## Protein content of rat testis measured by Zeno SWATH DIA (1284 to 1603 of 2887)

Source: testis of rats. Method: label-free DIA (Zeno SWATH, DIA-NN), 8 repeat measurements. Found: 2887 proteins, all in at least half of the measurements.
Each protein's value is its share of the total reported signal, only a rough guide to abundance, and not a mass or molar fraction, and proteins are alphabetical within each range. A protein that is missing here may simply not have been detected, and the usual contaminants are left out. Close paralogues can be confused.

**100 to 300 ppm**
Acadvl (Very long-chain specific acyl-CoA dehydrogenase, mitochondrial)
Aifm1 (Apoptosis-inducing factor 1, mitochondrial)
Arl2bp (ADP-ribosylation factor-like protein 2-binding protein)
Arl6ip5 (PRA1 family protein 3)
Atp1b1 (Sodium/potassium-transporting ATPase subunit beta-1)
Atp6v1e1 (V-type proton ATPase subunit E 1)
Bin1 (Myc box-dependent-interacting protein 1)
Capns1 (Calpain small subunit 1)
Chdh (Choline dehydrogenase, mitochondrial)
Clic1 (Chloride intracellular channel protein 1)
Cltb (Clathrin light chain B)
Cnrip1 (CB1 cannabinoid receptor-interacting protein 1)
Copg2 (Coatomer subunit gamma-2)
Dnajc10 (DnaJ homolog subfamily C member 10)
Dpp7 (Dipeptidyl peptidase 2)
Dync2li1 (Cytoplasmic dynein 2 light intermediate chain 1)
Gclc (Glutamate--cysteine ligase catalytic subunit)
Ggact (Gamma-glutamylaminecyclotransferase)
Glg1 (Golgi apparatus protein 1)
Hmga1 (High mobility group protein HMG-I/HMG-Y)
Hmgcl (Hydroxymethylglutaryl-CoA lyase, mitochondrial)
Mgll (Monoglyceride lipase)
Ncln (BOS complex subunit NCLN)
Niban1 (Protein Niban 1)
Nudt5 (ADP-sugar pyrophosphatase)
Picalm (Phosphatidylinositol-binding clathrin assembly protein)
Ppp4c (Serine/threonine-protein phosphatase 4 catalytic subunit)
Prpf6 (Pre-mRNA-processing factor 6)
Psmb9 (Proteasome subunit beta type-9)
Rab35 (Ras-related protein Rab-35)
Ralb (Ras-related protein Ral-B)
Sort1 (Sortilin)
Tekt3 (Tektin-3)
Timm8b (Mitochondrial import inner membrane translocase subunit Tim8 B)
Tmem30a (Cell cycle control protein 50A)
Vps29 (Vacuolar protein sorting-associated protein 29)
Vps33b (Vacuolar protein sorting-associated protein 33B)

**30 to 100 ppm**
Aadat (Kynurenine/alpha-aminoadipate aminotransferase, mitochondrial)
Abcf3 (ATP-binding cassette sub-family F member 3)
Abhd6 (Monoacylglycerol lipase ABHD6)
Acadm (Medium-chain specific acyl-CoA dehydrogenase, mitochondrial)
Acbd3 (Golgi resident protein GCP60)
Acsf2 (Medium-chain acyl-CoA ligase ACSF2, mitochondrial)
Acsl6 (Long-chain-fatty-acid--CoA ligase 6)
Acyp2 (Acylphosphatase-2)
Ada (Adenosine deaminase)
Add1 (Alpha-adducin)
Add3 (Gamma-adducin)
Adi1 (Acireductone dioxygenase)
Agpat4 (1-acyl-sn-glycerol-3-phosphate acyltransferase delta)
Akt2 (RAC-beta serine/threonine-protein kinase)
Aldh1a2 (Retinal dehydrogenase 2)
Aldoc (Fructose-bisphosphate aldolase C)
Ampd2 (AMP deaminase 2)
Amph (Amphiphysin)
Anp32e (Acidic leucine-rich nuclear phosphoprotein 32 family member E)
Anxa3 (Annexin A3)
Anxa4 (Annexin A4)
Aox3 (Aldehyde oxidase 3)
Ap3m1 (AP-3 complex subunit mu-1)
Apeh (Acylamino-acid-releasing enzyme)
Apoc1 (Apolipoprotein C-I)
Appl2 (DCC-interacting protein 13-beta)
Arfgap3 (ADP-ribosylation factor GTPase-activating protein 3)
Arglu1 (Arginine and glutamate-rich protein 1)
Arpc1b (Actin-related protein 2/3 complex subunit 1B)
Arpc5l (Actin-related protein 2/3 complex subunit 5-like protein)
Asah1 (Acid ceramidase)
Atad3a (ATPase family AAA domain-containing protein 3A)
Atp6v1c1 (V-type proton ATPase subunit C 1)
Baiap2 (BAR/IMD domain-containing adapter protein 2)
Bckdha (2-oxoisovalerate dehydrogenase subunit alpha, mitochondrial)
Bles03 (UPF0696 protein C11orf68 homolog)
Blvra (Biliverdin reductase A)
Bzw2 (eIF5-mimic protein 1)
Camk2d (Calcium/calmodulin-dependent protein kinase type II subunit delta)
Camk2g (Calcium/calmodulin-dependent protein kinase type II subunit gamma)
Cast (Calpastatin)
Cavin2 (Caveolae-associated protein 2)
Cbr4 (3-oxoacyl-[acyl-carrier-protein] reductase)
Ccin (Calicin)
Cd2ap (CD2-associated protein)
Cd48 (CD48 antigen)
Celf1 (CUGBP Elav-like family member 1)
Cfap300 (Cilia- and flagella-associated protein 300)
Chchd6 (MICOS complex subunit Mic25)
Chpt1 (Cholinephosphotransferase 1)
Clasp2 (CLIP-associating protein 2)
Clic4 (Chloride intracellular channel protein 4)
Clpb (Mitochondrial disaggregase)
Cmbl (Carboxymethylenebutenolidase homolog)
Cog7 (Conserved oligomeric Golgi complex subunit 7)
Col12a1 (Collagen alpha-1(XII) chain)
Comt (Catechol O-methyltransferase)
Copg1 (Coatomer subunit gamma-1)
Coq6 (Ubiquinone biosynthesis monooxygenase COQ6, mitochondrial)
Coq8b (Atypical kinase COQ8B, mitochondrial)
Coq9 (Ubiquinone biosynthesis protein COQ9, mitochondrial)
Coro7 (Coronin-7)
Cox6a1 (Cytochrome c oxidase subunit 6A1, mitochondrial)
Cpox (Oxygen-dependent coproporphyrinogen-III oxidase, mitochondrial)
Crem (cAMP-responsive element modulator)
Crip2 (Cysteine-rich protein 2)
Crk (Adapter molecule crk)
Csnk2a1 (Casein kinase II subunit alpha)
Dbnl (Drebrin-like protein)
Dcakd (Dephospho-CoA kinase domain-containing protein)
Dctn4 (Dynactin subunit 4)
Derpc (Decreased expression in renal and prostate cancer protein)
Dhfr (Dihydrofolate reductase)
Dhtkd1 (2-oxoadipate dehydrogenase complex component E1)
Dkc1 (H/ACA ribonucleoprotein complex subunit DKC1)
Dlgap3 (Disks large-associated protein 3)
Dlgap4 (Disks large-associated protein 4)
Dnah7 (Dynein axonemal heavy chain 7)
Dnai2 (Dynein axonemal intermediate chain 2)
Dnajb6 (DnaJ homolog subfamily B member 6)
Echdc1 (Ethylmalonyl-CoA decarboxylase)
Eif1a (Eukaryotic translation initiation factor 1A)
Eif2b2 (Translation initiation factor eIF2B subunit beta)
Eif2b5 (Translation initiation factor eIF2B subunit epsilon)
Eif2s3y (Eukaryotic translation initiation factor 2 subunit 3, Y-linked)
Elp1 (Elongator complex protein 1)
Eml1 (Echinoderm microtubule-associated protein-like 1)
Eml2 (Echinoderm microtubule-associated protein-like 2)
Enoph1 (Enolase-phosphatase E1)
Ero1a (ERO1-like protein alpha)
Esyt1 (Extended synaptotagmin-1)
Exoc5 (Exocyst complex component 5)
Fads1 (Acyl-CoA (8-3)-desaturase)
Fam118b (Protein FAM118B)
Fam162a (Protein FAM162A)
Fam221a (Protein FAM221A)
Fam221b (Protein FAM221B)
Fam98a (Protein FAM98A)
Farsa (Phenylalanine--tRNA ligase alpha subunit)
Fbxo6 (F-box only protein 6)
Fdft1 (Squalene synthase)
Fip1l1 (Pre-mRNA 3'-end-processing factor FIP1)
Fis1 (Mitochondrial fission 1 protein)
G6pdx (Glucose-6-phosphate 1-dehydrogenase)
Gar1 (H/ACA ribonucleoprotein complex subunit 1)
Gatm (Glycine amidinotransferase, mitochondrial)
Gja1 (Gap junction alpha-1 protein)
Gmfg (Glia maturation factor gamma)
Gnao1 (Guanine nucleotide-binding protein G(o) subunit alpha)
Gnaq (Guanine nucleotide-binding protein G(q) subunit alpha)
Gnas (Guanine nucleotide-binding protein G(s) subunit alpha isoforms short)
Gnl1 (Guanine nucleotide-binding protein-like 1)
Golga4 (Golgin subfamily A member 4)
Gphn (Gephyrin)
Gpx1 (Glutathione peroxidase 1)
Gsk3a (Glycogen synthase kinase-3 alpha)
Gss (Glutathione synthetase)
Gstt1 (Glutathione S-transferase theta-1)
Hexb (Beta-hexosaminidase subunit beta)
Hspa13 (Heat shock 70 kDa protein 13)
Hspa14 (Heat shock 70 kDa protein 14)
Hspb1 (Heat shock protein beta-1)
Hsph1 (Heat shock protein 105 kDa)
ifitm3 (Interferon-induced transmembrane protein 3)
Ift172 (Intraflagellar transport protein 172 homolog)
Ift56 (Intraflagellar transport protein 56)
Ift70a2 (Intraflagellar transport protein 70A2)
Ift80 (Intraflagellar transport protein 80 homolog)
Ift81 (Intraflagellar transport protein 81 homolog)
Ilk (Scaffold protein ILK)
Iqcd (Dynein regulatory complex protein 10)
Isoc1 (Isochorismatase domain-containing protein 1)
Kif2c (Kinesin-like protein KIF2C)
Kif5a (Kinesin heavy chain isoform 5A)
Klc1 (Kinesin light chain 1)
Klhl10 (Kelch-like protein 10)
Kpna1 (Importin subunit alpha-5)
Kyat1 (Kynurenine--oxoglutarate transaminase 1)
Lamtor1 (Ragulator complex protein LAMTOR1)
Lbr (Delta(14)-sterol reductase LBR)
Lima1 (LIM domain and actin-binding protein 1)
Lin7c (Protein lin-7 homolog C)
Lipe (Hormone-sensitive lipase)
Lrp2 (Low-density lipoprotein receptor-related protein 2)
Lyzl4 (Lysozyme-like protein 4)
M6pr (Cation-dependent mannose-6-phosphate receptor)
Man2a1 (Alpha-mannosidase 2)
Man2c1 (Alpha-mannosidase 2C1)
Marchf10 (Probable E3 ubiquitin-protein ligase MARCHF10)
Marcksl1 (MARCKS-related protein)
Mcfd2 (Multiple coagulation factor deficiency protein 2 homolog)
Memo1 (Protein MEMO1)
Metap2 (Methionine aminopeptidase 2)
Mfge8 (Lactadherin)
Mob1a (MOB kinase activator 1A)
Mpc1 (Mitochondrial pyruvate carrier 1)
Mrpl37 (Large ribosomal subunit protein mL37)
Mtdh (Protein LYRIC)
Mybpc3 (Myosin-binding protein C, cardiac-type)
Naa25 (N-alpha-acetyltransferase 25, NatB auxiliary subunit)
Nat8 (N-acetyltransferase 8)
Ncbp1 (Nuclear cap-binding protein subunit 1)
Ncstn (Nicastrin)
Ndrg3 (Protein NDRG3)
Ndufa5 (NADH dehydrogenase [ubiquinone] 1 alpha subcomplex subunit 5)
Ndufb1 (NADH dehydrogenase [ubiquinone] 1 beta subcomplex subunit 1)
Necap1 (Adaptin ear-binding coat-associated protein 1)
Nfs1 (Cysteine desulfurase)
Ngly1 (Peptide-N(4)-(N-acetyl-beta-glucosaminyl)asparagine amidase)
Nme7 (Nucleoside diphosphate kinase homolog 7)
Nop58 (Nucleolar protein 58)
Nostrin (Nostrin)
Nudt2 (Bis(5'-nucleosyl)-tetraphosphatase [asymmetrical])
Nup62 (Nuclear pore glycoprotein p62)
Nxf1 (Nuclear RNA export factor 1)
Opa1 (Dynamin-like GTPase OPA1, mitochondrial)
Oxct1 (Succinyl-CoA:3-ketoacid coenzyme A transferase 1, mitochondrial)
P20759 (Ig gamma-1 chain C region)
P20762 (Ig gamma-2C chain C region)
Pcnp (PEST proteolytic signal-containing nuclear protein)
Pctp (Phosphatidylcholine transfer protein)
Pcyt2 (Ethanolamine-phosphate cytidylyltransferase)
Pdcd10 (Programmed cell death protein 10)
Pdlim7 (PDZ and LIM domain protein 7)
Pdp1 ([Pyruvate dehydrogenase [acetyl-transferring]]-phosphatase 1, mitochondrial)
Pds5b (Sister chromatid cohesion protein PDS5 homolog B)
Pdxk (Pyridoxal kinase)
Pdxp (Chronophin)
Pecr (Peroxisomal trans-2-enoyl-CoA reductase)
Pelo (Protein pelota homolog)
Pfkfb2 (6-phosphofructo-2-kinase/fructose-2,6-bisphosphatase 2)
Pfn3 (Profilin-3)
Pgam5 (Serine/threonine-protein phosphatase PGAM5, mitochondrial)
Phf5a (PHD finger-like domain-containing protein 5A)
Phospho2 (Pyridoxal phosphate phosphatase PHOSPHO2)
Plbd2 (Putative phospholipase B-like 2)
Plrg1 (Pleiotropic regulator 1)
Ppig (Peptidyl-prolyl cis-trans isomerase G)
Ppm1a (Protein phosphatase 1A)
Ppp1r12a (Protein phosphatase 1 regulatory subunit 12A)
Ppp2r2a (Serine/threonine-protein phosphatase 2A 55 kDa regulatory subunit B alpha isoform)
Ppp3ca (Protein phosphatase 3 catalytic subunit alpha)
Ppp3r2 (Calcineurin subunit B type 2)
Preb (Guanine nucleotide-exchange factor SEC12)
Ptpn1 (Tyrosine-protein phosphatase non-receptor type 1)
Ptpn23 (Tyrosine-protein phosphatase non-receptor type 23)
Purb (Transcriptional regulator protein Pur-beta)
Pxn (Paxillin)
Pygl (Glycogen phosphorylase, liver form)
Pyroxd2 (Pyridine nucleotide-disulfide oxidoreductase domain-containing protein 2)
Rab31 (Ras-related protein Rab-31)
Rab34 (Ras-related protein Rab-34)
Rab3gap2 (Rab3 GTPase-activating protein non-catalytic subunit)
Rab4b (Ras-related protein Rab-4B)
Rabif (Guanine nucleotide exchange factor MSS4)
Ralgapa1 (Ral GTPase-activating protein subunit alpha-1)
Rap2b (Ras-related protein Rap-2b)
Rasa1 (Ras GTPase-activating protein 1)
Rbbp9 (Serine hydrolase RBBP9)
Rbp4 (Retinol-binding protein 4)
Rpa2 (Replication protein A 32 kDa subunit)
Rpl29 (Large ribosomal subunit protein eL29)
Rplp1 (Large ribosomal subunit protein P1)
Rtn3 (Reticulon-3)
Rufy3 (Protein RUFY3)
S100a10 (Protein S100-A10)
S100a11 (Protein S100-A11)
S100a4 (Protein S100-A4)
Saxo4 (Stabilizer of axonemal microtubules 4)
Scarb2 (Lysosome membrane protein 2)
Sec61a1 (Protein transport protein Sec61 subunit alpha isoform 1)
Serpind1 (Heparin cofactor 2)
Sf3a2 (Splicing factor 3A subunit 2)
Sfr1 (Swi5-dependent recombination DNA repair protein 1 homolog)
Slc16a1 (Monocarboxylate transporter 1)
Slc25a18 (Mitochondrial glutamate carrier 2)
Smc3 (Structural maintenance of chromosomes protein 3)
Snx5 (Sorting nexin-5)
Sparc (SPARC)
Src (Proto-oncogene tyrosine-protein kinase Src)
Srp54 (Signal recognition particle subunit SRP54)
Ssbp1 (Single-stranded DNA-binding protein, mitochondrial)
Ssx2ip (Afadin- and alpha-actinin-binding protein)
Strada (STE20-related kinase adapter protein alpha)
Synj2bp (Synaptojanin-2-binding protein)
Taf9 (Transcription initiation factor TFIID subunit 9)
Tekt1 (Tektin-1)
Thnsl2 (Threonine synthase-like 2)
Timm8a (Mitochondrial import inner membrane translocase subunit Tim8 A)
Tiprl (TIP41-like protein)
Tjp1 (Tight junction protein ZO-1)
Tmem109 (Voltage-gated monoatomic cation channel TMEM109)
Tmem11 (Transmembrane protein 11, mitochondrial)
Tmpo (Lamina-associated polypeptide 2, isoform beta)
Tomm22 (Mitochondrial import receptor subunit TOM22 homolog)
Tpd52l2 (Tumor protein D54)
Trafd1 (TRAF-type zinc finger domain-containing protein 1)
Trappc1 (Trafficking protein particle complex subunit 1)
Trip12 (E3 ubiquitin-protein ligase TRIP12)
Trip13 (Pachytene checkpoint protein 2 homolog)
Tsc22d1 (TSC22 domain family protein 1)
Tsfm (Elongation factor Ts, mitochondrial)
Tsg101 (Tumor susceptibility gene 101 protein)
Tsnax (Translin-associated protein X)
Tsx (Testis-specific protein TSX)
Tubg1 (Tubulin gamma-1 chain)
Txn2 (Thioredoxin, mitochondrial)
Txnrd2 (Thioredoxin reductase 2, mitochondrial)
U2af1l4 (Splicing factor U2AF 26 kDa subunit)
Ube2b (Ubiquitin-conjugating enzyme E2 B)
Ube2z (Ubiquitin-conjugating enzyme E2 Z)
Ube4a (Ubiquitin conjugation factor E4 A)
Ubr4 (E3 ubiquitin-protein ligase UBR4)
Uggt1 (UDP-glucose:glycoprotein glucosyltransferase 1)
Ugt1a7 (UDP-glucuronosyltransferase 1A7)
Unc119 (Protein unc-119 homolog A)
Urod (Uroporphyrinogen decarboxylase)
Usp2 (Ubiquitin carboxyl-terminal hydrolase 2)
Vwa5a (von Willebrand factor A domain-containing protein 5A)
Wasl (Actin nucleation-promoting factor WASL)
Wdr70 (WD repeat-containing protein 70)
Yipf4 (Protein YIPF4)
Zwint (Outer kinetochore KNL1 complex subunit ZWINT)